Title: ZNF184 Zinc finger protein 184, Homo sapiens

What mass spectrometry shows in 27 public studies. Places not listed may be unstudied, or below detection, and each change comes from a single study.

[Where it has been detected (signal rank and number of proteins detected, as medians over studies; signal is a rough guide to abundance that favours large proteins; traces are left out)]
  mesenchymal stem cells — rank 3400 of 7500 (1 study)
  Jurkat cells — rank 3500 of 8100 (2 studies, 2300 to 4700)
  Merkel cell carcinoma xenograft tumor (Homo sapiens with Mus musculus) — rank 4100 of 11000 (1 study)
  D283 Med cells — rank 4900 of 9600 (1 study)
  OV231 cells — rank 4500 of 7200 (1 study)
  CD34+ hematopoietic stem/progenitor cells — rank 4500 of 7000 (1 study)
  SEM cells — rank 5200 of 8100 (1 study)
  LS180 cells — rank 6300 of 11000 (1 study)
  HEK293 cells — rank 6400 of 11000 (1 study)
  1321N1 cells — rank 6500 of 11000 (1 study)
  MDA-MB-468 cells — rank 6700 of 11000 (1 study)
  HCT116 cells — rank 7100 of 11000 (1 study)

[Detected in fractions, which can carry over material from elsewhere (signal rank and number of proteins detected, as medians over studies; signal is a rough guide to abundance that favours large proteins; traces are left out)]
  HEK293T cells, microsomes — rank 530 of 5600 (1 study)

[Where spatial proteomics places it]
  nucleus — NCI-H1975 cells, NCI-H2009 cells, NCI-H727 cells, HEK293 cells, iNeurons
  high-density nucleosol, including ribosome — HCC827 cells, MCF7 cells, NCI-H322 cells, U251 cells

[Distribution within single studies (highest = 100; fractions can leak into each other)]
  haematopoietic and lymphoid cancer cell lines 100, autonomic ganglia cancer cell lines 56, bone cancer cell lines 54, large intestine cancer cell lines 47, down to pleura cancer cell lines 14
  HCC1187 cells 100, HCC1569 cells 74, HCC70 cells 71, BT-549 cells 69, down to SK-BR-3 cells 45
  REH cells 100, 380 cells 83, COG-LL-394h cells 82, P30-OHKUBO cells 79, down to KARPAS-45 cells 27
  fractions of HEK293T cells: microsomes 100, SEC61b-positive ER membrane vesicles 43, whole 38

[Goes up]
  5 µM FRB56 vs untreated [patient-derived GNS166 glioma stem cells cultured as adherent neural stem cell cultures]: 2.3x (n=4)
  day 1 vs day 0 of neuronal differentiation [H9 human embryonic stem cells differentiating into induced neurons by NGN2 induction]: 9.7x (n=2)
  day 2 vs day 0 of neuronal differentiation [H9 human embryonic stem cells differentiating into induced neurons by NGN2 induction]: 3.3x (n=2)
  day 3 of neuronal differentiation vs undifferentiated iPSCs [human KOLF2.1J iPSCs differentiated into neurons in culture]: 1.7x (n=5)
  large cell neuroendocrine carcinoma vs adenocarcinoma [early-stage non-small cell lung cancer tumours]: 1.4x (n=10)

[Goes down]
  riboflavin-deficient vs 1 µM riboflavin medium, 144 h [human A375 melanoma cells]: 1.8x (n=5)
  EBV infection (2 days) vs uninfected [primary B cells isolated from human peripheral blood and cultured]: 1.4x (n=3)
  BRG1 knockout after 8 months vs early time point [human HCT116 colorectal cancer cells]: 1.7x (n=2)
  MG132 vs DMSO in cysteine-free medium [human HEK293T cells]: 1.7x (n=4)
  day 10 of neuronal differentiation vs undifferentiated iPSCs [human KOLF2.1J iPSCs differentiated into neurons in culture]: 1.5x (n=5)
  day 14 of neuronal differentiation vs undifferentiated iPSCs [human KOLF2.1J iPSCs differentiated into neurons in culture]: 2.1x (n=5)
  day 21 of neuronal differentiation vs undifferentiated iPSCs [human KOLF2.1J iPSCs differentiated into neurons in culture]: 2.1x (n=5)
  differentiation day 4 (96 h) vs proliferating myoblasts (day -1) [immortalized human KM155C25 skeletal muscle satellite cells]: 1.4x (n=3)
  hypoxia (1% O2, 24 h) vs normoxia (20% O2, 24 h) [primary proximal tubular epithelial cells cultured from human kidney]: 1.3x (n=3)

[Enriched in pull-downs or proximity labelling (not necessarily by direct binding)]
  C/EBPα p42-BirA vs BirA alone [neutravidin pull-downs of biotinylated proteins from human NB4 cells expressing BirA ligase]: 5.6x (n=8)
  C/EBPα p30-BirA vs BirA alone [neutravidin pull-downs of biotinylated proteins from human NB4 cells expressing BirA ligase]: 3.3x (n=4)

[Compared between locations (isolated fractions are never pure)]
  microsomes vs cell lysate [human HEK293T cells expressing cleavable epitope-tagged SEC61b]: 2.6x higher (n=3)